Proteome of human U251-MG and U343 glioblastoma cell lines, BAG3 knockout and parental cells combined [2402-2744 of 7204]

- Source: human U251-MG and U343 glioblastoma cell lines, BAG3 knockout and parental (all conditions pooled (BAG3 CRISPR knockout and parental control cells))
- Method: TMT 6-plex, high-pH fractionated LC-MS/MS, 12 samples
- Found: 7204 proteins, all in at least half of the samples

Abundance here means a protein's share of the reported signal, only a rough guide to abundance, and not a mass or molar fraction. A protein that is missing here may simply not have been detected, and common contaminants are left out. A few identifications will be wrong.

2402. LZTFL1 – Leucine zipper transcription factor-like protein 1  100 ppm
2403. STRN4 – Striatin-4  100 ppm
2404. MAN2A1 – Alpha-mannosidase 2  100 ppm
2405. TAP2 – Antigen peptide transporter 2  100 ppm
2406. MRPL50 – Large ribosomal subunit protein mL50  100 ppm
2407. NUFIP2 – FMR1-interacting protein NUFIP2  100 ppm
2408. SNRPG/SNRPGP15 – Small nuclear ribonucleoprotein G  100 ppm
2409. SEPTIN11 – Septin-11  100 ppm
2410. RBM22 – Pre-mRNA-splicing factor RBM22  100 ppm
2411. UQCRQ – Cytochrome b-c1 complex subunit 8  100 ppm
2412. ZPR1 – Zinc finger protein ZPR1  100 ppm
2413. NCAPG2 – Condensin-2 complex subunit G2  100 ppm
2414. SIAE – Sialate O-acetylesterase  100 ppm
2415. PRCP – Lysosomal Pro-X carboxypeptidase  100 ppm
2416. SPAST – Spastin  100 ppm
2417. LEMD3 – Inner nuclear membrane protein Man1  100 ppm
2418. KIAA1671 – Uncharacterized protein KIAA1671  100 ppm
2419. NRBP1 – Nuclear receptor-binding protein  100 ppm
2420. MON2 – Protein MON2 homolog  100 ppm
2421. CHAF1B – Chromatin assembly factor 1 subunit B  100 ppm
2422. RRP9 – U3 small nucleolar RNA-interacting protein 2  100 ppm
2423. SNRPB2 – U2 small nuclear ribonucleoprotein B''  100 ppm
2424. MBNL1 – Muscleblind-like protein 1  100 ppm
2425. MRPL46 – Large ribosomal subunit protein mL46  100 ppm
2426. COG3 – Conserved oligomeric Golgi complex subunit 3  100 ppm
2427. SFXN3 – Sideroflexin-3  100 ppm
2428. PIK3C3 – Phosphatidylinositol 3-kinase catalytic subunit type 3  100 ppm
2429. ACTR1A – Alpha-centractin  100 ppm
2430. POGLUT2 – Protein O-glucosyltransferase 2  100 ppm
2431. ATOX1 – Copper transport protein ATOX1  100 ppm
2432. CPS1 – Carbamoyl-phosphate synthase [ammonia], mitochondrial  100 ppm
2433. AGRN – Agrin  100 ppm
2434. DOHH – Deoxyhypusine hydroxylase  100 ppm
2435. FOXK1 – Forkhead box protein K1  100 ppm
2436. ATP2B1 – Plasma membrane calcium-transporting ATPase 1  100 ppm
2437. POLR1B – DNA-directed RNA polymerase I subunit RPA2  100 ppm
2438. TRAPPC3 – Trafficking protein particle complex subunit 3  100 ppm
2439. RBBP6 – E3 ubiquitin-protein ligase RBBP6  100 ppm
2440. ADAM17 – Disintegrin and metalloproteinase domain-containing protein 17  100 ppm
2441. BPTF – Nucleosome-remodeling factor subunit BPTF  100 ppm
2442. MORC2 – ATPase MORC2  100 ppm
2443. AFG2B – ATPase family gene 2 protein homolog B  100 ppm
2444. PLBD2 – Putative phospholipase B-like 2  100 ppm
2445. MAVS – Mitochondrial antiviral-signaling protein  100 ppm
2446. LIN7C – Protein lin-7 homolog C  100 ppm
2447. SF3B6 – Splicing factor 3B subunit 6  100 ppm
2448. MRPL24 – Large ribosomal subunit protein uL24m  100 ppm
2449. ABHD10 – Palmitoyl-protein thioesterase ABHD10, mitochondrial  100 ppm
2450. BRAT1 – Integrator complex assembly factor BRAT1  100 ppm
2451. STOM – Stomatin  100 ppm
2452. NENF – Neudesin  100 ppm
2453. TRMT1L – tRNA (guanine(27)-N(2))-dimethyltransferase  100 ppm
2454. ATXN2 – Ataxin-2  100 ppm
2455. MGME1 – Mitochondrial genome maintenance exonuclease 1  100 ppm
2456. GTF2E2 – Transcription initiation factor IIE subunit beta  100 ppm
2457. WDR70 – WD repeat-containing protein 70  100 ppm
2458. RAD18 – E3 ubiquitin-protein ligase RAD18  100 ppm
2459. ANAPC1 – Anaphase-promoting complex subunit 1  100 ppm
2460. PEX1 – Peroxisomal ATPase PEX1  100 ppm
2461. CRIPT – Cysteine-rich PDZ-binding protein  100 ppm
2462. PHF3 – PHD finger protein 3  100 ppm
2463. GPATCH8 – G patch domain-containing protein 8  100 ppm
2464. ZMAT2 – Zinc finger matrin-type protein 2  100 ppm
2465. UBE2K – Ubiquitin-conjugating enzyme E2 K  100 ppm
2466. MEMO1 – Protein MEMO1  100 ppm
2467. DDB2 – DNA damage-binding protein 2  100 ppm
2468. PPP1R18 – Phostensin  100 ppm
2469. SUGP1 – SURP and G-patch domain-containing protein 1  100 ppm
2470. MRPS30 – Large ribosomal subunit protein mL65  100 ppm
2471. AARSD1 – Alanyl-tRNA editing protein Aarsd1  100 ppm
2472. TRA2A – Transformer-2 protein homolog alpha  100 ppm
2473. MAEA – E3 ubiquitin-protein transferase MAEA  100 ppm
2474. PPIG – Peptidyl-prolyl cis-trans isomerase G  100 ppm
2475. PLCD3 – 1-phosphatidylinositol 4,5-bisphosphate phosphodiesterase delta-3  100 ppm
2476. GNA13 – Guanine nucleotide-binding protein subunit alpha-13  100 ppm
2477. PGRMC2 – Membrane-associated progesterone receptor component 2  100 ppm
2478. RBBP5 – Retinoblastoma-binding protein 5  100 ppm
2479. NCOR2 – Nuclear receptor corepressor 2  100 ppm
2480. UBE2Q1 – Ubiquitin-conjugating enzyme E2 Q1  100 ppm
2481. PAFAH1B2 – Platelet-activating factor acetylhydrolase IB subunit alpha2  100 ppm
2482. DNAJB4 – DnaJ homolog subfamily B member 4  100 ppm
2483. NDUFS6 – NADH dehydrogenase [ubiquinone] iron-sulfur protein 6, mitochondrial  100 ppm
2484. CERT1 – Ceramide transfer protein  100 ppm
2485. FOCAD – Focadhesin  100 ppm
2486. GRK2 – Beta-adrenergic receptor kinase 1  100 ppm
2487. SAR1A – Small COPII coat GTPase SAR1A  100 ppm
2488. CP – Ceruloplasmin  100 ppm
2489. SNX4 – Sorting nexin-4  100 ppm
2490. RCOR1 – REST corepressor 1  100 ppm
2491. SLC27A1 – Long-chain fatty acid transport protein 1  100 ppm
2492. ATP6V1D – V-type proton ATPase subunit D  100 ppm
2493. GATAD2B – Transcriptional repressor p66-beta  100 ppm
2494. GINS3 – DNA replication complex GINS protein PSF3  100 ppm
2495. VPS52 – Vacuolar protein sorting-associated protein 52 homolog  100 ppm
2496. PRPF38B – Pre-mRNA-splicing factor 38B  100 ppm
2497. FAM162A – Protein FAM162A  100 ppm
2498. METTL13 – eEF1A lysine and N-terminal methyltransferase  100 ppm
2499. SNU13 – NHP2-like protein 1  100 ppm
2500. TIMELESS – Protein timeless homolog  100 ppm
2501. GFPT2 – Glutamine--fructose-6-phosphate aminotransferase [isomerizing] 2  100 ppm
2502. OCIAD2 – OCIA domain-containing protein 2  100 ppm
2503. SLC4A2 – Anion exchange protein 2  100 ppm
2504. KAT7 – Histone acetyltransferase KAT7  100 ppm
2505. ZNF462 – Zinc finger protein 462  100 ppm
2506. CNPY2 – Protein canopy homolog 2  100 ppm
2507. SPARC – SPARC  100 ppm
2508. SH3KBP1 – SH3 domain-containing kinase-binding protein 1  100 ppm
2509. UBE2S – Ubiquitin-conjugating enzyme E2 S  100 ppm
2510. WNK1 – Serine/threonine-protein kinase WNK1  100 ppm
2511. CRYBG1 – Beta/gamma crystallin domain-containing protein 1  100 ppm
2512. CCDC12 – Coiled-coil domain-containing protein 12  99 ppm
2513. DDX52 – Probable ATP-dependent RNA helicase DDX52  99 ppm
2514. RAB2A – Ras-related protein Rab-2A  99 ppm
2515. IFT27 – Intraflagellar transport protein 27 homolog  99 ppm
2516. ZRANB2 – Zinc finger Ran-binding domain-containing protein 2  99 ppm
2517. LGALS3BP – Galectin-3-binding protein  99 ppm
2518. MRPL21 – Large ribosomal subunit protein bL21m  99 ppm
2519. EMSY – BRCA2-interacting transcriptional repressor EMSY  99 ppm
2520. SRPK1 – SRSF protein kinase 1  99 ppm
2521. SPAG7 – Sperm-associated antigen 7  99 ppm
2522. CYFIP2 – Cytoplasmic FMR1-interacting protein 2  99 ppm
2523. GNPAT – Dihydroxyacetone phosphate acyltransferase  99 ppm
2524. MIPEP – Mitochondrial intermediate peptidase  98 ppm
2525. MED16 – Mediator of RNA polymerase II transcription subunit 16  98 ppm
2526. PRIM1 – DNA primase small subunit  98 ppm
2527. IGBP1 – Immunoglobulin-binding protein 1  98 ppm
2528. TRIM56 – E3 ubiquitin-protein ligase TRIM56  98 ppm
2529. SLC25A20 – Mitochondrial carnitine/acylcarnitine carrier protein  98 ppm
2530. TSEN34 – tRNA-splicing endonuclease subunit Sen34  98 ppm
2531. VPS11 – Vacuolar protein sorting-associated protein 11 homolog  98 ppm
2532. FIP1L1 – Pre-mRNA 3'-end-processing factor FIP1  98 ppm
2533. WWTR1 – WW domain-containing transcription regulator protein 1  98 ppm
2534. DFFA – DNA fragmentation factor subunit alpha  98 ppm
2535. SUSD2 – Sushi domain-containing protein 2  98 ppm
2536. NELFCD – Negative elongation factor C/D  98 ppm
2537. ZMYM3 – Zinc finger MYM-type protein 3  98 ppm
2538. NUDT9 – ADP-ribose pyrophosphatase, mitochondrial  98 ppm
2539. ABR – Active breakpoint cluster region-related protein  98 ppm
2540. ELOC – Elongin-C  98 ppm
2541. UBAP2 – Ubiquitin-associated protein 2  98 ppm
2542. MRPS28 – Small ribosomal subunit protein bS1m  98 ppm
2543. POLE3 – DNA polymerase epsilon subunit 3  98 ppm
2544. ARF6 – ADP-ribosylation factor 6  98 ppm
2545. RAB18 – Ras-related protein Rab-18  97 ppm
2546. CYB5B – Cytochrome b5 type B  97 ppm
2547. CWF19L1 – CWF19-like protein 1  97 ppm
2548. SNX8 – Sorting nexin-8  97 ppm
2549. COBLL1 – Cordon-bleu protein-like 1  97 ppm
2550. MEPCE – 7SK snRNA methylphosphate capping enzyme  97 ppm
2551. PCCB – Propionyl-CoA carboxylase beta chain, mitochondrial  97 ppm
2552. HEXA – Beta-hexosaminidase subunit alpha  97 ppm
2553. DTD1 – D-aminoacyl-tRNA deacylase 1  97 ppm
2554. USP8 – Ubiquitin carboxyl-terminal hydrolase 8  97 ppm
2555. LRRC8A – Volume-regulated anion channel subunit LRRC8A  97 ppm
2556. PACSIN3 – Protein kinase C and casein kinase substrate in neurons protein 3  97 ppm
2557. MTERF3 – Transcription termination factor 3, mitochondrial  97 ppm
2558. NOA1 – Nitric oxide-associated protein 1  97 ppm
2559. QSER1 – Glutamine and serine-rich protein 1  96 ppm
2560. KHDC4 – KH homology domain-containing protein 4  96 ppm
2561. ATP5F1E/ATP5F1EP2 – ATP synthase F(1) complex subunit epsilon, mitochondrial  96 ppm
2562. PSMB6 – Proteasome subunit beta type-6  96 ppm
2563. CTTNBP2NL – CTTNBP2 N-terminal-like protein  96 ppm
2564. CEND1 – Cell cycle exit and neuronal differentiation protein 1  96 ppm
2565. FIS1 – Mitochondrial fission 1 protein  96 ppm
2566. NDUFA5 – NADH dehydrogenase [ubiquinone] 1 alpha subcomplex subunit 5  96 ppm
2567. PARVA – Alpha-parvin  96 ppm
2568. SCAF8 – SR-related and CTD-associated factor 8  96 ppm
2569. TBC1D1 – TBC1 domain family member 1  96 ppm
2570. XPC – DNA repair protein complementing XP-C cells  96 ppm
2571. VIRMA – Protein virilizer homolog  96 ppm
2572. GPHN – Gephyrin  96 ppm
2573. STK24 – Serine/threonine-protein kinase 24  96 ppm
2574. DDX28 – Probable ATP-dependent RNA helicase DDX28  96 ppm
2575. BAX – Apoptosis regulator BAX  96 ppm
2576. CGNL1 – Cingulin-like protein 1  96 ppm
2577. RBM15 – RNA-binding protein 15  96 ppm
2578. ACAA1 – 3-ketoacyl-CoA thiolase, peroxisomal  96 ppm
2579. MPC2 – Mitochondrial pyruvate carrier 2  95 ppm
2580. WARS2 – Tryptophan--tRNA ligase, mitochondrial  95 ppm
2581. SF3B4 – Splicing factor 3B subunit 4  95 ppm
2582. PRIM2 – DNA primase large subunit  95 ppm
2583. TACC1 – Transforming acidic coiled-coil-containing protein 1  95 ppm
2584. WDR26 – WD repeat-containing protein 26  95 ppm
2585. MTIF2 – Translation initiation factor IF-2, mitochondrial  95 ppm
2586. MRPS35 – Small ribosomal subunit protein mS35  95 ppm
2587. ANKHD1 – Ankyrin repeat and KH domain-containing protein 1  95 ppm
2588. SH3BP4 – SH3 domain-binding protein 4  95 ppm
2589. ZNF687 – Zinc finger protein 687  95 ppm
2590. GTPBP1 – GTP-binding protein 1  95 ppm
2591. FAM98B – Protein FAM98B  95 ppm
2592. MED20 – Mediator of RNA polymerase II transcription subunit 20  95 ppm
2593. GNE – Bifunctional UDP-N-acetylglucosamine 2-epimerase/N-acetylmannosamine kinase  95 ppm
2594. GNG12 – Guanine nucleotide-binding protein G(I)/G(S)/G(O) subunit gamma-12  95 ppm
2595. UTP6 – U3 small nucleolar RNA-associated protein 6 homolog  95 ppm
2596. MSRA – Mitochondrial peptide methionine sulfoxide reductase  95 ppm
2597. MAP7D1 – MAP7 domain-containing protein 1  95 ppm
2598. AKAP1 – A-kinase anchor protein 1, mitochondrial  95 ppm
2599. IWS1 – Protein IWS1 homolog  95 ppm
2600. DCP1A – mRNA-decapping enzyme 1A  95 ppm
2601. TGOLN2 – Trans-Golgi network integral membrane protein 2  95 ppm
2602. PARP9 – Protein mono-ADP-ribosyltransferase PARP9  95 ppm
2603. STX7 – Syntaxin-7  94 ppm
2604. ZC3H11A – Zinc finger CCCH domain-containing protein 11A  94 ppm
2605. PPP1R8 – Nuclear inhibitor of protein phosphatase 1  94 ppm
2606. UQCR10 – Cytochrome b-c1 complex subunit 9  94 ppm
2607. RBX1 – E3 ubiquitin-protein ligase RBX1  94 ppm
2608. UBXN6 – UBX domain-containing protein 6  94 ppm
2609. EML2 – Echinoderm microtubule-associated protein-like 2  94 ppm
2610. AGO2 – Protein argonaute-2  94 ppm
2611. STAM – Signal transducing adapter molecule 1  94 ppm
2612. NDUFAF4 – NADH dehydrogenase [ubiquinone] 1 alpha subcomplex assembly factor 4  94 ppm
2613. NCOR1 – Nuclear receptor corepressor 1  94 ppm
2614. NOL10 – Nucleolar protein 10  94 ppm
2615. GMPPB – Mannose-1-phosphate guanylyltransferase catalytic subunit beta  94 ppm
2616. ABAT – 4-aminobutyrate aminotransferase, mitochondrial  94 ppm
2617. RABGGTB – Geranylgeranyl transferase type-2 subunit beta  94 ppm
2618. SPG7 – Mitochondrial inner membrane m-AAA protease component paraplegin  94 ppm
2619. PEX11B – Peroxisomal membrane protein 11B  94 ppm
2620. CTNNAL1 – Alpha-catulin  94 ppm
2621. WAPL – Wings apart-like protein homolog  94 ppm
2622. SCAF1 – Splicing factor, arginine/serine-rich 19  93 ppm
2623. THEM6 – Protein THEM6  93 ppm
2624. EIF4E2 – Eukaryotic translation initiation factor 4E type 2  93 ppm
2625. SNRPD1 – Small nuclear ribonucleoprotein Sm D1  93 ppm
2626. THADA – tRNA (32-2'-O)-methyltransferase regulator THADA  93 ppm
2627. ASMTL – Probable bifunctional dTTP/UTP pyrophosphatase/methyltransferase protein  93 ppm
2628. PIP4K2C – Phosphatidylinositol 5-phosphate 4-kinase type-2 gamma  93 ppm
2629. REXO2 – Oligoribonuclease, mitochondrial  93 ppm
2630. RNPS1 – RNA-binding protein with serine-rich domain 1  93 ppm
2631. SRSF10 – Serine/arginine-rich splicing factor 10  93 ppm
2632. CASP2 – Caspase-2  93 ppm
2633. SORT1 – Sortilin  93 ppm
2634. ZC2HC1A – Zinc finger C2HC domain-containing protein 1A  93 ppm
2635. DCPS – m7GpppX diphosphatase  93 ppm
2636. RAPGEF6 – Rap guanine nucleotide exchange factor 6  93 ppm
2637. POLRMT – DNA-directed RNA polymerase, mitochondrial  93 ppm
2638. SETD3 – Actin-histidine N-methyltransferase  93 ppm
2639. METTL3 – N(6)-adenosine-methyltransferase catalytic subunit METTL3  93 ppm
2640. MRPL41 – Large ribosomal subunit protein mL41  93 ppm
2641. ANO10 – Anoctamin-10  93 ppm
2642. UTP25 – U3 small nucleolar RNA-associated protein 25 homolog  93 ppm
2643. TXNDC17 – Thioredoxin domain-containing protein 17  93 ppm
2644. CHAMP1 – Chromosome alignment-maintaining phosphoprotein 1  93 ppm
2645. Q6ZSR9 – Uncharacterized protein FLJ45252  93 ppm
2646. NIBAN1 – Protein Niban 1  93 ppm
2647. USP34 – Ubiquitin carboxyl-terminal hydrolase 34  93 ppm
2648. SNX12 – Sorting nexin-12  92 ppm
2649. FER – Tyrosine-protein kinase Fer  92 ppm
2650. UBXN1 – UBX domain-containing protein 1  92 ppm
2651. OCIAD1 – OCIA domain-containing protein 1  92 ppm
2652. CTBP1 – C-terminal-binding protein 1  92 ppm
2653. MRPL45 – Large ribosomal subunit protein mL45  92 ppm
2654. PELO – Protein pelota homolog  92 ppm
2655. ABCC4 – ATP-binding cassette sub-family C member 4  92 ppm
2656. PI4K2A – Phosphatidylinositol 4-kinase type 2-alpha  92 ppm
2657. PSMG2 – Proteasome assembly chaperone 2  92 ppm
2658. SPAG5 – Sperm-associated antigen 5  92 ppm
2659. GLCE – D-glucuronyl C5-epimerase  92 ppm
2660. FXR2 – RNA-binding protein FXR2  92 ppm
2661. TIA1 – Cytotoxic granule associated RNA binding protein TIA1  92 ppm
2662. MRPL38 – Large ribosomal subunit protein mL38  92 ppm
2663. UBR7 – Putative E3 ubiquitin-protein ligase UBR7  92 ppm
2664. NDUFC2 – NADH dehydrogenase [ubiquinone] 1 subunit C2  92 ppm
2665. UPF2 – Regulator of nonsense transcripts 2  92 ppm
2666. WASHC4 – WASH complex subunit 4  91 ppm
2667. MAN1B1 – Endoplasmic reticulum mannosyl-oligosaccharide 1,2-alpha-mannosidase  91 ppm
2668. TRAF2 – TNF receptor-associated factor 2  91 ppm
2669. MFN2 – Mitofusin-2  91 ppm
2670. GBP2 – Guanylate-binding protein 2  91 ppm
2671. UBE4B – Ubiquitin conjugation factor E4 B  91 ppm
2672. EXOSC6 – Exosome complex component MTR3  91 ppm
2673. NUP58 – Nucleoporin p58/p45  91 ppm
2674. WIPF2 – WAS/WASL-interacting protein family member 2  91 ppm
2675. RPRD1A – Regulation of nuclear pre-mRNA domain-containing protein 1A  91 ppm
2676. FIBP – Acidic fibroblast growth factor intracellular-binding protein  91 ppm
2677. AK4 – Adenylate kinase 4, mitochondrial  91 ppm
2678. BRK1 – Protein BRICK1  91 ppm
2679. SLC27A4 – Long-chain fatty acid transport protein 4  91 ppm
2680. KYAT3 – Kynurenine--oxoglutarate transaminase 3  91 ppm
2681. BTF3L4 – Transcription factor BTF3 homolog 4  91 ppm
2682. FOXRED1 – FAD-dependent oxidoreductase domain-containing protein 1  91 ppm
2683. ENDOD1 – Endonuclease domain-containing 1 protein  91 ppm
2684. PRKACA – cAMP-dependent protein kinase catalytic subunit alpha  90 ppm
2685. GMPPA – Mannose-1-phosphate guanylyltransferase regulatory subunit alpha  90 ppm
2686. NF2 – Merlin  90 ppm
2687. LACTB2 – Endoribonuclease LACTB2  90 ppm
2688. PPP4R2 – Serine/threonine-protein phosphatase 4 regulatory subunit 2  90 ppm
2689. TRIM24 – Transcription intermediary factor 1-alpha  90 ppm
2690. USP4 – Ubiquitin carboxyl-terminal hydrolase 4  90 ppm
2691. ZFAND6 – AN1-type zinc finger protein 6  90 ppm
2692. TRIM22 – E3 ubiquitin-protein ligase TRIM22  90 ppm
2693. MRPL2 – Large ribosomal subunit protein uL2m  90 ppm
2694. RNASEH2A – Ribonuclease H2 subunit A  90 ppm
2695. RPE – Ribulose-phosphate 3-epimerase  90 ppm
2696. DCAF13 – DDB1- and CUL4-associated factor 13  90 ppm
2697. ACSL1 – Long-chain-fatty-acid--CoA ligase 1  90 ppm
2698. SMAP – Small acidic protein  90 ppm
2699. TASOR – Protein TASOR  90 ppm
2700. CETN2 – Centrin-2  90 ppm
2701. HDHD5 – Haloacid dehalogenase-like hydrolase domain-containing 5  90 ppm
2702. RPP30 – Ribonuclease P protein subunit p30  90 ppm
2703. DGLUCY – D-glutamate cyclase, mitochondrial  90 ppm
2704. NDUFA2 – NADH dehydrogenase [ubiquinone] 1 alpha subcomplex subunit 2  89 ppm
2705. FHOD1 – FH1/FH2 domain-containing protein 1  89 ppm
2706. GTF3C2 – General transcription factor 3C polypeptide 2  89 ppm
2707. VAC14 – Protein VAC14 homolog  89 ppm
2708. IMPDH1 – Inosine-5'-monophosphate dehydrogenase 1  89 ppm
2709. NDUFS4 – NADH dehydrogenase [ubiquinone] iron-sulfur protein 4, mitochondrial  89 ppm
2710. THOC7 – THO complex subunit 7  89 ppm
2711. MSI2 – RNA-binding protein Musashi homolog 2  89 ppm
2712. GAR1 – H/ACA ribonucleoprotein complex subunit 1  89 ppm
2713. ARL2 – ADP-ribosylation factor-like protein 2  89 ppm
2714. DAB2 – Disabled homolog 2  89 ppm
2715. LRRFIP2 – Leucine-rich repeat flightless-interacting protein 2  89 ppm
2716. ZMYND8 – MYND-type zinc finger-containing chromatin reader ZMYND8  89 ppm
2717. BPHL – Serine hydrolase BPHL  89 ppm
2718. PEA15 – Astrocytic phosphoprotein PEA-15  89 ppm
2719. MTMR1 – Phosphatidylinositol-3-phosphate phosphatase MTMR1  89 ppm
2720. LYPLA1 – Acyl-protein thioesterase 1  89 ppm
2721. CHTOP – Chromatin target of PRMT1 protein  89 ppm
2722. VPS36 – Vacuolar protein-sorting-associated protein 36  89 ppm
2723. WWC1 – Protein KIBRA  89 ppm
2724. TERF2IP – Telomeric repeat-binding factor 2-interacting protein 1  89 ppm
2725. OPTN – Optineurin  89 ppm
2726. UPF3B – Regulator of nonsense transcripts 3B  89 ppm
2727. DHRS4/DHRS4L2 – Dehydrogenase/reductase SDR family member 4  88 ppm
2728. IAH1 – Isoamyl acetate-hydrolyzing esterase 1 homolog  88 ppm
2729. KIF3A – Kinesin-like protein KIF3A  88 ppm
2730. SUPV3L1 – ATP-dependent RNA helicase SUPV3L1, mitochondrial  88 ppm
2731. MAP3K7 – Mitogen-activated protein kinase kinase kinase 7  88 ppm
2732. HERC4 – Probable E3 ubiquitin-protein ligase HERC4  88 ppm
2733. AIP – AH receptor-interacting protein  88 ppm
2734. PPP1CA – Serine/threonine-protein phosphatase PP1-alpha catalytic subunit  88 ppm
2735. HEATR5A – HEAT repeat-containing protein 5A  88 ppm
2736. PRKAG1 – 5'-AMP-activated protein kinase subunit gamma-1  88 ppm
2737. ATG7 – Ubiquitin-like modifier-activating enzyme ATG7  88 ppm
2738. ATP5ME – ATP synthase F(0) complex subunit e, mitochondrial  88 ppm
2739. CHD3 – Chromodomain-helicase-DNA-binding protein 3  88 ppm
2740. WDR75 – WD repeat-containing protein 75  88 ppm
2741. SETX – Probable helicase senataxin  88 ppm
2742. SRP19 – Signal recognition particle 19 kDa protein  88 ppm
2743. SNX27 – Sorting nexin-27  88 ppm
2744. PQBP1 – Polyglutamine-binding protein 1  88 ppm